## Lipids in blood plasma of children with mildly active ulcerative colitis before treatment (C8 reversed phase, positive mode)

Plasma from treatment-naive children with mild ulcerative colitis at diagnosis was extracted with isopropanol and analysed by C8 reversed-phase chromatography with positive-mode mass spectrometry. This method captures the major lipoprotein lipids: phosphatidylcholines, sphingomyelins, triglycerides, cholesteryl esters and lysophospholipids.

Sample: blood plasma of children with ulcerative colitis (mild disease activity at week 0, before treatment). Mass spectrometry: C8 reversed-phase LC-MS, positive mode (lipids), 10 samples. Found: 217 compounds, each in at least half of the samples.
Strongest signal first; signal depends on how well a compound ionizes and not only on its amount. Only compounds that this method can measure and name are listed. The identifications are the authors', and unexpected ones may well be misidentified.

| Rank | Compound |
| --- | --- |
| 1 | PC 34:2 |
| 2 | PC 36:2 |
| 3 | PC 34:1 |
| 4 | PC 36:4 |
| 5 | PC 38:4 |
| 6 | TG 52:4 |
| 7 | TG 52:3 |
| 8 | TG 52:2 |
| 9 | PC 38:6 |
| 10 | CE 18:2 |
| 11 | TG 54:6 |
| 12 | LPC 16:0 |
| 13 | SM 18:1;O2/16:0 |
| 14 | TG 54:4 |
| 15 | TG 54:3 |
| 16 | TG 54:5 |
| 17 | PC 38:3 |
| 18 | PC 36:1 |
| 19 | SM 18:1;O2/24:1 |
| 20 | CE 18:1 |
| 21 | CE 20:4 |
| 22 | TG 50:2 |
| 23 | PC 40:6 |
| 24 | TG 54:2 |
| 25 | LPC 20:3 |
| 26 | TG 50:3 |
| 27 | TG 50:1 |
| 28 | LPC 18:0 |
| 29 | PC 40:9 |
| 30 | SM 18:1;O2/22:0 |
| 31 | PC P-36:3 or PC O-36:4 |
| 32 | TG 52:1 |
| 33 | LPC 18:1 |
| 34 | PC 34:3 |
| 35 | SM 18:1;O2/18:0 |
| 36 | SM 18:1;O2/24:0 |
| 37 | LPC 18:2 |
| 38 | PC 32:0 |
| 39 | SM 18:1;O2/22:1 |
| 40 | PC 32:1 |
| 41 | CE 16:0 |
| 42 | TG 54:8 |
| 43 | SM 18:1;O2/20:0 |
| 44 | PC 35:2 |
| 45 | PC P-36:4 or PC O-36:5 |
| 46 | CE 18:3 |
| 47 | PC P-38:3 or PC O-38:4 |
| 48 | DG 36:3 |
| 49 | TG 56:6 |
| 50 | TG 52:6 |
| 51 | TG 56:7 |
| 52 | TG 56:4 |
| 53 | TG 56:5 |
| 54 | PC P-34:2 or PC O-34:3 |
| 55 | DG 36:2 |
| 56 | SM 18:1;O2/16:1 |
| 57 | LPC 24:0 |
| 58 | TG 56:3 |
| 59 | PC P-34:0 or PC O-34:1 |
| 60 | SM 18:1;O2/18:1 |
| 61 | TG 56:8 |
| 62 | TG 48:2 |
| 63 | CE 22:6 |
| 64 | CE 20:5 |
| 65 | LPC 20:5 |
| 66 | DG 34:1 |
| 67 | PC 38:2 |
| 68 | TG 53:2 |
| 69 | LPC 20:4 |
| 70 | CE 20:3 |
| 71 | CE 16:1 |
| 72 | TG 56:2 |
| 73 | SM 18:1;O2/14:0 |
| 74 | LPC 17:0 |
| 75 | TG 48:1 |
| 76 | TG 48:3 |
| 77 | CE 18:0 |
| 78 | PC 34:0 |
| 79 | TG 54:1 |
| 80 | TG 50:5 |
| 81 | TG 53:3 |
| 82 | PC P-36:1 or PC O-36:2 |
| 83 | LPC 18:3 |
| 84 | DG 34:2 |
| 85 | PC 32:2 |
| 86 | TG 51:2 |
| 87 | TG 58:3 |
| 88 | PE 38:4 |
| 89 | PC P-34:1 or PC O-34:2 |
| 90 | DG 36:4 |
| 91 | Cholesterol |
| 92 | LPC 16:1 |
| 93 | TG 51:3 |
| 94 | PC P-36:2 or PC O-36:3 |
| 95 | TG 46:2 |
| 96 | TG 58:2 |
| 97 | TG 56:9 |
| 98 | PE P-38:4 or PE O-38:5 |
| 99 | PC 30:0 |
| 100 | TG 48:4 |
| 101 | TG 58:9 |
| 102 | TG 50:0 |
| 103 | TG 51:4 |
| 104 | TG 46:1 |
| 105 | PE 38:5 |
| 106 | TG 51:1 |
| 107 | PE 36:2 |
| 108 | TG 58:10 |
| 109 | LPC 22:6 |
| 110 | PE P-38:5 or PE O-38:6 |
| 111 | Cer 18:1;O2/24:0 |
| 112 | PC P-38:6 or PC O-38:7 |
| 113 | TG 54:9 |
| 114 | TG 58:7 |
| 115 | TG 58:6 |
| 116 | TG 52:7 |
| 117 | PE 36:4 |
| 118 | PC 34:4 |
| 119 | TG 46:3 |
| 120 | TG 60:3 |
| 121 | TG 48:0 |
| 122 | PE P-36:4 or PE O-36:5 |
| 123 | PE 38:6 |
| 124 | TG 49:2 |
| 125 | DG 36:1 |
| 126 | TG 56:1 |
| 127 | TG 49:3 |
| 128 | PE P-40:8 or PE O-40:7 |
| 129 | TG 50:6 |
| 130 | PC P-36:0 or PC O-36:1 |
| 131 | DG 38:5 |
| 132 | PE 36:0 |
| 133 | LPC 14:0 |
| 134 | PE P-38:6 or PE O-38:7 |
| 135 | PE P-36:2 or PE O-36:3 |
| 136 | PC 31:0 |
| 137 | PE 36:1 |
| 138 | PC 40:10 |
| 139 | CE 14:0 |
| 140 | PE 34:2 |
| 141 | TG 52:0 |
| 142 | TG 60:2 |
| 143 | DG 34:3 |
| 144 | TG 55:3 |
| 145 | TG 58:11 |
| 146 | DG 32:0 |
| 147 | TG 44:1 |
| 148 | TG 48:5 |
| 149 | DG 36:0 |
| 150 | Cer 18:1;O2/24:1 |
| 151 | Cer 18:1;O2/22:0 |
| 152 | PE O-38:3 |
| 153 | TG 44:2 |
| 154 | DG 38:4 |
| 155 | DG 34:0 |
| 156 | PS 34:0 |
| 157 | PS 40:6 |
| 158 | CE 22:5 |
| 159 | TG 57:2 |
| 160 | TG 58:1 |
| 161 | MG 18:0 |
| 162 | LPC O-18:0 |
| 163 | LPE 18:2 |
| 164 | LPE 18:0 |
| 165 | TG 46:4 |
| 166 | TG 56:10 |
| 167 | DG 38:3 |
| 168 | LPE 20:4 |
| 169 | DG 32:1 |
| 170 | PE P-36:3 or PE O-36:4 |
| 171 | TG 47:2 |
| 172 | Coenzyme Q10 |
| 173 | PE 40:6 |
| 174 | PC 30:1 |
| 175 | TG 49:1 |
| 176 | LPE 18:1 |
| 177 | TG 46:0 |
| 178 | LPE 16:0 |
| 179 | CE 22:4 |
| 180 | PE P-36:1 or PE O-36:2 |
| 181 | PE P-34:2 or PE O-34:3 |
| 182 | TG 51:0 |
| 183 | DG 38:2 |
| 184 | beta-Tocopherol |
| 185 | DG 35:1 |
| 186 | LPE 22:6 |
| 187 | TG 44:0 |
| 188 | TG 47:1 |
| 189 | LPC 19:0 |
| 190 | DG 35:2 |
| 191 | PC P-34:3 or PC O-34:4 |
| 192 | Cholesterol glucoside or Cholesterol galactoside |
| 193 | Cer 18:1;O2/16:0 |
| 194 | TG 42:0 |
| 195 | TG 58:8 |
| 196 | TG 45:2 |
| 197 | TG 45:1 |
| 198 | PE P-36:0 or PE O-36:1 |
| 199 | TG 62:3 |
| 200 | PC P-34:4 or PC O-34:5 |
| 201 | Cer 18:1;O2/20:0 |
| 202 | Coenzyme Q9 |
| 203 | DG 38:1 |
| 204 | PE 32:0 |
| 205 | TG 43:0 |
| 206 | DG 30:0 |
| 207 | TG 49:0 |
| 208 | MG 14:0 |
| 209 | DG 32:2 |
| 210 | TG 43:1 |
| 211 | TG 45:0 |
| 212 | TG 47:0 |
| 213 | Sphingosine |
| 214 | MG 16:1 |
| 215 | TG 43:2 |
| 216 | Cer 18:1;O2/18:0 |
| 217 | TG 41:0 |

Phosphatidylcholines with 34 and 36 carbons dominate, followed by triglycerides in the 52–54 carbon range and cholesteryl linoleate, the usual composition of circulating lipoproteins. Sphingomyelin d18:1/16:0 and d18:1/24:1 are the leading sphingolipids.